**PBANKA_0520200, ADP/ATP transporter on adenylate translocase, putative, Plasmodium berghei**

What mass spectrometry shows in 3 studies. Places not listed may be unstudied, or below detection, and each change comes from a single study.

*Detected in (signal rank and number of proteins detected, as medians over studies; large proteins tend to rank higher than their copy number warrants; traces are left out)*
- schizonts | rank 31 of 1800 (1 study)
- zygotes | rank 170 of 1200 (1 study)

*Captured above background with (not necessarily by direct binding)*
- anti-RFP pull-downs from Plasmodium berghei ANKA gametocytes; mCherry-PP1c pull-down vs wild-type control pull-down: 2.2x (n=5)
- anti-RFP pull-downs from Plasmodium berghei ANKA schizonts; mCherry-PP1c pull-down vs wild-type control pull-down: 2.2x (n=5)